## Rattus norvegicus Tax1bp3 (Tax1-binding protein 3)

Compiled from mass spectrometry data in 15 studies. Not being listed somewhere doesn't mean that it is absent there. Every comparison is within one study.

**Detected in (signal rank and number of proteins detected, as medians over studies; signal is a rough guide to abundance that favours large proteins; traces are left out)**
- trigeminal ganglion — no. 390 of 4800 (1 study)
- lung — no. 1300 of 5100 (1 study)
- PC12 cells — no. 1300 of 3900 (1 study)
- INS-1E cells — no. 2100 of 10000 (1 study)
- astrocytes — no. 1400 of 3700 (1 study)
- heart — no. 1800 of 4300 (2 studies, 1500 to 2000)
- cultured neuronal cells — no. 2200 of 6300 (1 study)
- bone marrow mesenchymal stromal cells — no. 2600 of 7300 (1 study)
- prostate — no. 2300 of 3900 (1 study)
- kidney — no. 3300 of 6500 (2 studies, 2600 to 4000)
- hippocampus — no. 3100 of 4800 (1 study)
- neurointermediate lobe of pituitary — no. 4700 of 7000 (1 study)

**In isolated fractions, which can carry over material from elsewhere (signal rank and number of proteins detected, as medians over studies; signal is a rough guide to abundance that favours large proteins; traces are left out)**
- INS-1E cells, cytoplasm — no. 1100 of 6800 (1 study)

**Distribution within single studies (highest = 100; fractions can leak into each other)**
- lung 100, kidney 39, testis 14, skeletal muscle 10
- fractions of INS-1E cells: cytoplasm 100, whole 35, nucleus 3, membranes 2

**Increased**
- MCAO with 7 days reperfusion vs sham — right cerebral cortex of adult rats — 3.2-fold (n=4)
- MCAO with 14 days reperfusion vs sham — right cerebral cortex of adult rats — 2.4-fold (n=4)
- NHE6 knockout vs wild type — hippocampus of 8.5-month-old male rats — 1.4-fold (n=7)

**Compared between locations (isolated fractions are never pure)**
- cytoplasm vs total lysate — Rattus norvegicus INS-1E cells — 2.2-fold higher (n=3)
- membrane fraction vs total lysate — Rattus norvegicus INS-1E cells — 22-fold lower (n=3)
- nucleus vs total lysate — Rattus norvegicus INS-1E cells — 12-fold lower (n=3)
- lung vs kidney — Rattus norvegicus — 2.4-fold higher (n=4)
- leg muscle vs kidney — Rattus norvegicus — 3.3-fold lower (n=4)
- testis vs kidney — Rattus norvegicus — 2.8-fold lower (n=4)